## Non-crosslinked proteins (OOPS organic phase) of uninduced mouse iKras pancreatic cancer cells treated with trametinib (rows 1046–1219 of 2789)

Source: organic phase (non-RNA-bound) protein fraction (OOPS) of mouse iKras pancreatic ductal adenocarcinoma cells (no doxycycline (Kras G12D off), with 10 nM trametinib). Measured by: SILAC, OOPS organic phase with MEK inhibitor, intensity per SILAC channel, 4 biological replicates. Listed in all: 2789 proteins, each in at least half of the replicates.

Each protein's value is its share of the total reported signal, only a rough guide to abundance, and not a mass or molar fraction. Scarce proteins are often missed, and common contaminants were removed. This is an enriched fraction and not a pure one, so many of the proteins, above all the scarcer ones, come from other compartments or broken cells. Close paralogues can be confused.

Lysophosphatidylserine lipase ABHD12 (Abhd12) [Q99LR1]: 80 ppm, usual location: endoplasmic reticulum and mitochondrion; ATP-binding cassette sub-family F member 2 (Abcf2) [Q99LE6]: 80 ppm; Elongin-C (Eloc) [P83940]: 80 ppm, usual location: nucleus; Tumor protein D54 (Tpd52l2) [Q9CYZ2]: 80 ppm; Copine-1 (Cpne1) [Q8C166]: 80 ppm, usual location: nucleus and cytoplasm; Unconventional myosin-Id (Myo1d) [Q5SYD0]: 80 ppm, usual location: cytoplasm and perikaryon; Phospholipid hydroperoxide glutathione peroxidase GPX4 (Gpx4) [O70325]: 80 ppm, usual location: mitochondrion and cytoplasm; Mitochondrial import inner membrane translocase subunit TIM44 (Timm44) [O35857]: 80 ppm, usual location: mitochondrion; Multifunctional procollagen lysine hydroxylase and glycosyltransferase LH3 (Plod3) [Q9R0E1]: 80 ppm, usual location: rough endoplasmic reticulum and endoplasmic reticulum; H/ACA ribonucleoprotein complex subunit DKC1 (Dkc1) [Q9ESX5]: 80 ppm, usual location: nucleus and nucleolus; BOS complex subunit NCLN (Ncln) [Q8VCM8]: 80 ppm, usual location: endoplasmic reticulum.
TSC22 domain family protein 1 (Tsc22d1) [P62500]: 79 ppm, usual location: cytoplasm and nucleus; U1 small nuclear ribonucleoprotein 70 kDa (Snrnp70) [Q62376]: 79 ppm, usual location: nucleus and nucleoplasm; Jupiter microtubule associated homolog 2 (Jpt2) [Q6PGH2]: 79 ppm, usual location: cytoplasm and nucleus; Ubiquitin-conjugating enzyme E2 variant 1 (Ube2v1) [Q9CZY3]: 79 ppm, usual location: nucleus; Leucine-rich repeat-containing protein 47 (Lrrc47) [Q505F5]: 79 ppm; Cadherin-6 (Cdh6) [P97326]: 79 ppm, usual location: cell membrane; Protein SEC13 homolog (Sec13) [Q9D1M0]: 78 ppm, usual location: cytoplasmic vesicle and copii-coated vesicle membrane; Aldo-keto reductase a (Akr1c12) [Q9JLI0]: 78 ppm; PHD finger-like domain-containing protein 5A (Phf5a) [P83870]: 78 ppm, usual location: nucleus; Chromodomain-helicase-DNA-binding protein 4 (Chd4) [Q6PDQ2]: 78 ppm, usual location: nucleus and cytoplasm; AH receptor-interacting protein (Aip) [O08915]: 78 ppm, usual location: cytoplasm.
Glia maturation factor beta (Gmfb) [Q9CQI3]: 78 ppm; Importin-7 (Ipo7) [Q9EPL8]: 78 ppm, usual location: cytoplasm and nucleus; Calumenin (Calu) [O35887]: 78 ppm, usual location: endoplasmic reticulum and Golgi; Exosome complex exonuclease RRP44 (Dis3) [Q9CSH3]: 77 ppm, usual location: cytoplasm and nucleus; FAS-associated factor 2 (Faf2) [Q3TDN2]: 77 ppm, usual location: cytoplasm and lipid droplet; NADH dehydrogenase [ubiquinone] 1 alpha subcomplex subunit 6 (Ndufa6) [Q9CQZ5]: 77 ppm, usual location: mitochondrion; Dolichyl-diphosphooligosaccharide--protein glycosyltransferase subunit STT3A (Stt3a) [P46978]: 77 ppm, usual location: endoplasmic reticulum; Cytosolic purine 5'-nucleotidase (Nt5c2) [Q3V1L4]: 77 ppm, usual location: cytoplasm and cytosol; Hydroxymethylglutaryl-CoA synthase, cytoplasmic (Hmgcs1) [Q8JZK9]: 77 ppm, usual location: cytoplasm; Aminopeptidase B (Rnpep) [Q8VCT3]: 77 ppm, usual location: secreted; Transcription elongation factor A protein 1 (Tcea1) [P10711]: 77 ppm, usual location: nucleus.
Cleavage and polyadenylation specificity factor subunit 6 (Cpsf6) [Q6NVF9]: 76 ppm, usual location: nucleus and nucleoplasm; Vasodilator-stimulated phosphoprotein (Vasp) [P70460]: 76 ppm, usual location: cytoplasm and cytoskeleton; Signal recognition particle subunit SRP68 (Srp68) [Q8BMA6]: 76 ppm, usual location: cytoplasm and nucleus; Stomatin-like protein 2, mitochondrial (Stoml2) [Q99JB2]: 76 ppm, usual location: cell membrane and mitochondrion; Ran-binding protein 3 (Ranbp3) [Q9CT10]: 76 ppm, usual location: cytoplasm and nucleus; NADH dehydrogenase [ubiquinone] 1 alpha subcomplex subunit 8 (Ndufa8) [Q9DCJ5]: 76 ppm, usual location: mitochondrion; Small ribosomal subunit protein mS27 (Mrps27) [Q8BK72]: 76 ppm, usual location: cytoplasm and mitochondrion; Persulfide dioxygenase ETHE1, mitochondrial (Ethe1) [Q9DCM0]: 76 ppm, usual location: cytoplasm and nucleus; Prenylcysteine oxidase 1 (Pcyox1) [Q9CQF9]: 75 ppm, usual location: lysosome; Inorganic pyrophosphatase 2, mitochondrial (Ppa2) [Q91VM9]: 75 ppm, usual location: mitochondrion; Myosin phosphatase Rho-interacting protein (Mprip) [P97434]: 75 ppm, usual location: cytoplasm and cytoskeleton.
Coiled-coil-helix-coiled-coil-helix domain-containing protein 2 (Chchd2) [Q9D1L0]: 75 ppm, usual location: nucleus and mitochondrion; Acid ceramidase (Asah1) [Q9WV54]: 75 ppm, usual location: lysosome and secreted; Heterogeneous nuclear ribonucleoprotein Q (Hnrnpr) [Q8VHM5]: 75 ppm; Myeloid-derived growth factor (Mydgf) [Q9CPT4]: 74 ppm, usual location: secreted and endoplasmic reticulum; Caspase-3 (Casp3) [P70677]: 74 ppm, usual location: cytoplasm; Probable E3 ubiquitin-protein ligase IRF2BPL (Irf2bpl) [Q8K3X4]: 74 ppm, usual location: nucleus; Eukaryotic translation initiation factor 3 subunit K (Eif3k) [Q9DBZ5]: 74 ppm, usual location: nucleus and cytoplasm; NEDD8-conjugating enzyme Ubc12 (Ube2m) [P61082]: 74 ppm; Ubiquitin carboxyl-terminal hydrolase 9X (Usp9x) [P70398]: 73 ppm, usual location: cytoplasm and cytosol; Nestin (Nes) [Q6P5H2]: 73 ppm; Flotillin-2 (Flot2) [Q60634]: 73 ppm, usual location: cell membrane and membrane.
Heterogeneous nuclear ribonucleoprotein L-like (Hnrnpll) [Q921F4]: 73 ppm; Transferrin receptor protein 1 (Tfrc) [Q62351]: 73 ppm, usual location: cell membrane and melanosome; Large ribosomal subunit protein uL2 (Rpl8) [P62918]: 73 ppm, usual location: cytoplasm; AP-1 complex subunit beta-1 (Ap1b1) [O35643]: 73 ppm, usual location: cytoplasmic vesicle and clathrin-coated vesicle membrane; Metastasis-associated protein MTA2 (Mta2) [Q9R190]: 73 ppm, usual location: nucleus; Arf-GAP domain and FG repeat-containing protein 1 (Agfg1) [Q8K2K6]: 72 ppm, usual location: nucleus and cytoplasmic vesicle; DNA topoisomerase 2-beta (Top2b) [Q64511]: 72 ppm, usual location: nucleus and nucleolus; Cytoplasmic dynein 1 intermediate chain 2 (Dync1i2) [O88487]: 72 ppm, usual location: cytoplasm and cytoskeleton; Endoplasmic reticulum resident protein 44 (Erp44) [Q9D1Q6]: 72 ppm, usual location: endoplasmic reticulum; Dihydrolipoyllysine-residue acetyltransferase component of pyruvate dehydrogenase complex, mitochondrial (Dlat) [Q8BMF4]: 72 ppm, usual location: mitochondrion; PB1 domain-containing protein (Tfg) [Q9D828]: 72 ppm.
E3 ubiquitin-protein ligase HUWE1 (Huwe1) [Q7TMY8]: 72 ppm, usual location: cytoplasm and nucleus; Dipeptidyl peptidase 2 (Dpp7) [Q9ET22]: 71 ppm, usual location: lysosome and cytoplasmic vesicle; Prostaglandin G/H synthase 1 (Ptgs1) [P22437]: 71 ppm, usual location: microsome membrane and endoplasmic reticulum; Phosphatidylinositol-3-phosphatase SAC1 (Sacm1l) [Q9EP69]: 71 ppm, usual location: endoplasmic reticulum and Golgi; Cleavage stimulation factor subunit 2 (Cstf2) [Q8BIQ5]: 71 ppm, usual location: nucleus; ATPase GET3 (Get3) [O54984]: 71 ppm, usual location: cytoplasm and endoplasmic reticulum; Emerin (Emd) [O08579]: 71 ppm, usual location: nucleus; E3 ubiquitin-protein ligase NEDD4-like (Nedd4l) [Q8CFI0]: 70 ppm, usual location: cytoplasm and Golgi; Tax1-binding protein 3 (Tax1bp3) [Q9DBG9]: 70 ppm, usual location: cytoplasm and nucleus; Anamorsin (Ciapin1) [Q8WTY4]: 70 ppm, usual location: cytoplasm and nucleus; Small nuclear ribonucleoprotein E (Snrpe) [P62305]: 70 ppm, usual location: cytoplasm and cytosol.
Ubiquitin carboxyl-terminal hydrolase isozyme L3 (Uchl3/Uchl4) [Q9JKB1]: 70 ppm, usual location: cytoplasm; Centromere protein V (Cenpv) [Q9CXS4]: 70 ppm, usual location: chromosome and centromere; ATP-dependent 6-phosphofructokinase, muscle type (Pfkm) [P47857]: 70 ppm, usual location: cytoplasm and cell projection; Mitochondrial-processing peptidase subunit alpha (Pmpca) [Q9DC61]: 70 ppm, usual location: mitochondrion; Serrate RNA effector molecule homolog (Srrt) [Q99MR6]: 69 ppm, usual location: nucleus and nucleoplasm; Acyl-coenzyme A thioesterase 2, mitochondrial (Acot2) [Q9QYR9]: 69 ppm, usual location: mitochondrion; Clathrin light chain B (Cltb) [Q6IRU5]: 69 ppm, usual location: cytoplasmic vesicle membrane and membrane; E3 SUMO-protein ligase RanBP2 (Ranbp2) [Q9ERU9]: 69 ppm, usual location: nucleus and nuclear pore complex; ATP-dependent RNA helicase DDX3Y (Ddx3y) [Q62095]: 69 ppm, usual location: cytoplasm and nucleus; Tumor suppressor ARF (Cdkn2a) [Q64364]: 69 ppm, usual location: nucleus and nucleolus; Cordon-bleu protein-like 1 (Cobll1) [Q3UMF0]: 69 ppm.
Cysteine and histidine-rich domain-containing protein 1 (Chordc1) [Q9D1P4]: 68 ppm; Eukaryotic translation initiation factor 3 subunit I (Eif3i) [Q9QZD9]: 68 ppm, usual location: cytoplasm; Eukaryotic translation initiation factor 3 subunit J-B (Eif3j2/Eif3j1) [Q66JS6]: 68 ppm, usual location: cytoplasm; Transforming protein RhoA (Rhoa) [Q9QUI0]: 68 ppm, usual location: cell membrane and cytoplasm; U6 snRNA-associated Sm-like protein LSm5 (Lsm5) [P62322]: 67 ppm, usual location: nucleus; Eukaryotic translation initiation factor 4 gamma 2 (Eif4g2) [G3XA17]: 67 ppm; Unconventional myosin-Ie (Myo1e) [E9Q634]: 67 ppm, usual location: cytoplasm and cell junction; Heterogeneous nuclear ribonucleoprotein U-like protein 1 (Hnrnpul1) [Q8VDM6]: 67 ppm, usual location: nucleus; Cytochrome c oxidase subunit 5B, mitochondrial (Cox5b) [P19536]: 67 ppm, usual location: mitochondrion; AP-3 complex subunit sigma-1 (Ap3s1) [Q9DCR2]: 67 ppm, usual location: Golgi and cytoplasmic vesicle membrane; SUMO-activating enzyme subunit 1 (Sae1) [Q9R1T2]: 67 ppm, usual location: nucleus.
COP9 signalosome complex subunit 7a (Cops7a) [Q9CZ04]: 66 ppm, usual location: cytoplasm and nucleus; Bifunctional 3'-phosphoadenosine 5'-phosphosulfate synthase 1 (Papss1) [Q60967]: 66 ppm; Polymerase delta-interacting protein 3 (Poldip3) [Q8BG81]: 66 ppm, usual location: nucleus and cytoplasm; Aflatoxin B1 aldehyde reductase member 2 (Akr7a2) [Q8CG76]: 66 ppm, usual location: mitochondrion and Golgi; SEC24 homolog B, COPII coat complex component (Sec24b) [Q80ZX0]: 66 ppm; Galectin-3-binding protein (Lgals3bp) [Q07797]: 66 ppm, usual location: secreted and extracellular space; Growth factor receptor-bound protein 2 (Grb2) [Q60631]: 66 ppm, usual location: nucleus and cytoplasm; E3 ubiquitin-protein ligase UBR4 (Ubr4) [A2AN08]: 66 ppm, usual location: cytoplasm and cytoskeleton; Importin subunit alpha-3 (Kpna4) [O35343]: 66 ppm, usual location: cytoplasm and nucleus; Splicing factor 45 (Rbm17) [Q8JZX4]: 66 ppm, usual location: nucleus; TAF15 RNA polymerase II, TATA box binding protein (TBP)-associated factor (Taf15) [Q8BQ46]: 65 ppm.
Treacle protein (Tcof1) [O08784]: 65 ppm, usual location: nucleus and nucleolus; Choline-phosphate cytidylyltransferase A (Pcyt1a) [P49586]: 65 ppm, usual location: cytoplasm and cytosol; V-type proton ATPase subunit H (Atp6v1h) [Q8BVE3]: 64 ppm, usual location: cytoplasmic vesicle and clathrin-coated vesicle membrane; U2 small nuclear ribonucleoprotein A' (Snrpa1) [P57784]: 64 ppm, usual location: nucleus; Isopentenyl-diphosphate Delta-isomerase 1 (Idi1) [P58044]: 64 ppm, usual location: peroxisome; Acylphosphatase-1 (Acyp1) [P56376]: 64 ppm; Kinesin light chain 1 (Klc1) [O88447]: 63 ppm, usual location: cell projection and growth cone; Mitochondrial fission factor (Mff) [Q6PCP5]: 63 ppm, usual location: mitochondrion and peroxisome; Enhancer of mRNA-decapping protein 4 (Edc4) [Q3UJB9]: 63 ppm, usual location: cytoplasm and p-body; Acylamino-acid-releasing enzyme (Apeh) [Q8R146]: 63 ppm, usual location: cytoplasm; Peroxisomal acyl-coenzyme A oxidase 1 (Acox1) [Q9R0H0]: 63 ppm, usual location: peroxisome.
Protein MEMO1 (Memo1) [Q91VH6]: 63 ppm; Ras-related protein Rab-8A (Rab8a) [P55258]: 63 ppm, usual location: cell membrane and Golgi; Serine/threonine-protein phosphatase 6 catalytic subunit (Ppp6c) [Q9CQR6]: 63 ppm, usual location: mitochondrion and cytoplasm; Plexin-B2 (Plxnb2) [B2RXS4]: 63 ppm, usual location: cell membrane; S-adenosylhomocysteine hydrolase-like protein 1 (Ahcyl1/Ahcyl2) [Q80SW1]: 63 ppm, usual location: endoplasmic reticulum and cytoplasm; Sodium/potassium-transporting ATPase subunit beta-1 (Atp1b1) [P14094]: 62 ppm, usual location: cell membrane and apical cell membrane; Cytospin-B (Specc1) [Q5SXY1]: 62 ppm, usual location: nucleus and membrane; Interleukin-1 receptor antagonist protein (Il1rn) [P25085]: 62 ppm, usual location: secreted and cytoplasm; Cullin-3 (Cul3) [Q9JLV5]: 62 ppm, usual location: nucleus and Golgi; Golgi phosphoprotein 3 (Golph3) [Q9CRA5]: 62 ppm, usual location: Golgi and mitochondrion; STE20-like serine/threonine-protein kinase (Slk) [O54988]: 62 ppm, usual location: cytoplasm.
Heterochromatin protein 1-binding protein 3 (Hp1bp3) [Q3TEA8]: 62 ppm, usual location: nucleus and chromosome; COMM domain-containing protein 3 (Commd3) [Q63829]: 61 ppm, usual location: cytoplasm and nucleus; Membrane-associated progesterone receptor component 2 (Pgrmc2) [Q80UU9]: 61 ppm, usual location: membrane and nucleus; Alpha-ketoglutarate dehydrogenase component 4 (Kgd4) [Q9CQX8]: 61 ppm, usual location: mitochondrion; Proto-oncogene tyrosine-protein kinase Src (Src) [P05480]: 61 ppm, usual location: cell membrane and mitochondrion; Nuclear autoantigenic sperm protein (Nasp) [Q99MD9]: 61 ppm, usual location: cytoplasm and nucleus; Lysophosphatidic acid phosphatase type 6 (Acp6) [Q8BP40]: 61 ppm, usual location: mitochondrion; Eukaryotic translation initiation factor 5B (Eif5b) [Q05D44]: 61 ppm, usual location: cytoplasm; Translocon-associated protein subunit delta (Ssr4) [Q62186]: 61 ppm, usual location: endoplasmic reticulum; Ragulator complex protein LAMTOR1 (Lamtor1) [Q9CQ22]: 61 ppm, usual location: lysosome and late endosome membrane; Insulin-like growth factor 2 mRNA-binding protein 3 (Igf2bp3) [Q9CPN8]: 61 ppm, usual location: nucleus and cytoplasm.
Actin-like protein 6A (Actl6a) [Q9Z2N8]: 60 ppm, usual location: nucleus; Fragile X messenger ribonucleoprotein 1 (Fmr1) [P35922]: 60 ppm, usual location: cytoplasm and cytoplasmic ribonucleoprotein granule; SEC23-interacting protein (Sec23ip) [Q6NZC7]: 60 ppm, usual location: cytoplasmic vesicle and copii-coated vesicle membrane; Clusterin (Clu) [Q06890]: 60 ppm, usual location: secreted and nucleus; NAD(P)H-hydrate epimerase (Naxe) [Q8K4Z3]: 60 ppm, usual location: mitochondrion and secreted; Large ribosomal subunit protein uL15m (Mrpl15) [Q9CPR5]: 60 ppm, usual location: mitochondrion; Prefoldin subunit 5 (Pfdn5) [Q9WU28]: 59 ppm, usual location: nucleus; Cell cycle and apoptosis regulator protein 2 (Ccar2) [Q8VDP4]: 59 ppm, usual location: nucleus and cytoplasm; DnaJ homolog subfamily A member 2 (Dnaja2) [Q9QYJ0]: 59 ppm, usual location: membrane; Radixin (Rdx) [P26043]: 59 ppm, usual location: cell membrane and cytoplasm; Plasma membrane calcium-transporting ATPase 1 (Atp2b1) [G5E829]: 59 ppm, usual location: cell membrane and basolateral cell membrane.
Transcription and mRNA export factor ENY2 (Eny2) [Q9JIX0]: 59 ppm, usual location: nucleus and nucleoplasm; Ras GTPase-activating protein-binding protein 2 (G3bp2) [P97379]: 59 ppm, usual location: cytoplasm and stress granule; Kinectin (Ktn1) [Q61595]: 59 ppm, usual location: endoplasmic reticulum; Periplakin (Ppl) [Q9R269]: 58 ppm, usual location: cell junction and desmosome; Prostaglandin reductase 2 (Ptgr2) [Q8VDQ1]: 58 ppm, usual location: cytoplasm; Actin-binding protein WASF2 (Wasf2) [Q8BH43]: 58 ppm, usual location: cytoplasm and cytoskeleton; N-acetylglucosamine-6-phosphate deacetylase (Amdhd2) [Q8JZV7]: 58 ppm; Exosome RNA helicase MTR4 (Mtrex) [Q9CZU3]: 58 ppm, usual location: nucleus and nucleoplasm; Hexokinase-2 (Hk2) [O08528]: 58 ppm, usual location: mitochondrion and cytoplasm; Rho-related GTP-binding protein RhoG (Rhog) [P84096]: 58 ppm, usual location: cell membrane; U4/U6 small nuclear ribonucleoprotein Prp4 (Prpf4) [Q9DAW6]: 58 ppm, usual location: nucleus.
Importin-4 (Ipo4) [Q8VI75]: 58 ppm, usual location: cytoplasm and nucleus; Epiplakin (Eppk1) [Q8R0W0]: 58 ppm, usual location: cytoplasm and cytoskeleton; Phosphatidylinositol-binding clathrin assembly protein (Picalm) [Q7M6Y3]: 58 ppm, usual location: cell membrane and membrane; Splicing factor 1 (Sf1) [Q64213]: 58 ppm, usual location: nucleus; Syntaxin-12 (Stx12) [Q9ER00]: 58 ppm, usual location: endosome membrane and Golgi; NADH dehydrogenase [ubiquinone] 1 beta subcomplex subunit 10 (Ndufb10) [Q9DCS9]: 58 ppm, usual location: mitochondrion; Armadillo repeat-containing protein 10 (Armc10) [Q9D0L7]: 58 ppm, usual location: endoplasmic reticulum and mitochondrion; Large ribosomal subunit protein uL23m (Mrpl23) [O35972]: 58 ppm, usual location: mitochondrion; Glucosamine-6-phosphate deaminase 1 (Gnpda1) [O88958]: 58 ppm, usual location: cytoplasm.